## Ncald Neurocalcin-delta in Rattus norvegicus [Q5PQN0]

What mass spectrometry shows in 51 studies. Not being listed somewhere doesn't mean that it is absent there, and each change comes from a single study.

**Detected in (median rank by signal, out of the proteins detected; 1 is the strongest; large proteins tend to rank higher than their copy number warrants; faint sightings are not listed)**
• cerebral cortex — #100 of 3900 (1 study)
• trigeminal ganglion — #360 of 4800 (1 study)
• spinal cord — #600 of 5500 (4 studies, 370 to 1200)
• neocortex — #480 of 3300 (1 study)
• medial amygdala — #670 of 4500 (1 study)
• brain — #660 of 3000 (8 studies, middle half 240 to 990)
• frontal cortex — #920 of 5800 (2 studies, 560 to 1300)
• hippocampus — #880 of 4400 (8 studies, middle half 470 to 1100)
• cortical neurons — #1200 of 4700 (1 study)
• lung — #1400 of 6400 (2 studies, 1200 to 1600)
• submandibular gland — #1300 of 4700 (1 study)
• INS-1E cells — #2000 of 10000 (1 study)
• bone marrow mesenchymal stromal cells — #1800 of 7300 (1 study)
• neurointermediate lobe of pituitary — #2200 of 7400 (2 studies, 2100 to 2400)
• kidney tubules — #2000 of 5900 (1 study)
• PC12 cells — #1700 of 3900 (1 study)
• nucleus accumbens — #2100 of 5900 (2 studies, 950 to 3200)
• glomerulus — #2300 of 6200 (1 study)
• medial prefrontal cortex — #2000 of 4500 (1 study)
• lateral septum — #2000 of 3800 (1 study)
• prostate — #2100 of 3900 (1 study)
• kidney — #3000 of 7600 (2 studies, 2300 to 3800)
• liver — #2600 of 5300 (2 studies, 1800 to 3300)
• INS-1 832/13 cells — #2200 of 3200 (1 study)
• heart left ventricle — #2500 of 3900 (1 study)
• INS-1 cells — #3100 of 4600 (1 study)
• heart — #3500 of 5700 (2 studies, 2900 to 4200)
• cultured neuronal cells — #3800 of 6300 (1 study)

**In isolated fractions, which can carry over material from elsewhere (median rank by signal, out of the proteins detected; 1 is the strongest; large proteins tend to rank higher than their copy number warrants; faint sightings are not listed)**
• INS-1E cells, cytoplasm — #1000 of 6800 (1 study)
• brain, synaptic vesicles — #640 of 2300 (2 studies, 350 to 930)
• cultured neurons, membranes — #690 of 2300 (1 study)
• frontal cortex, synaptosomes — #1300 of 6700 (1 study)

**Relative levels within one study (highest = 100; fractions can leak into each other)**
• brain 100, lung 4, liver 1, testis 1, down to spleen 1
• tumor cell spheroids 100
• fractions of INS-1E cells: cytoplasm 100, whole 36, nucleus 16, membranes 5

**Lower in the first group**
• angiotumoroid (tumor cells plus microvascular fragments) vs tumor cell spheroid, in angiotumoroids of primary rat breast tumor cells co-cultured with adipose-derived microvascular fragments in low-attachment culture vs spheroids of primary rat breast tumor cells grown in low-attachment culture: quantified only in Tumor spheroid (n=4)
• bile acid diet (1% w/w, 10 days) vs control diet, in colonic epithelial cells isolated from male Wistar Munich rats: 1.4× (n=5)

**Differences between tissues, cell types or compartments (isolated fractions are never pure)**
• synaptic vesicle fraction vs synaptosome fraction, in Rattus norvegicus brain: 2.1× lower (n=3)
• brain vs liver, in Rattus norvegicus: quantified only in brain (n=3)
• cytoplasm vs total lysate, in Rattus norvegicus INS-1E cells: 2.1× higher (n=3)
• membrane fraction vs total lysate, in Rattus norvegicus INS-1E cells: 10× lower (n=3)
• nucleus vs total lysate, in Rattus norvegicus INS-1E cells: 2× lower (n=3)
• kidney vs lung, in Rattus norvegicus: 4.6× lower (n=8, technical repeats)
• liver vs brain, in Rattus norvegicus: 96× lower (n=8, technical repeats)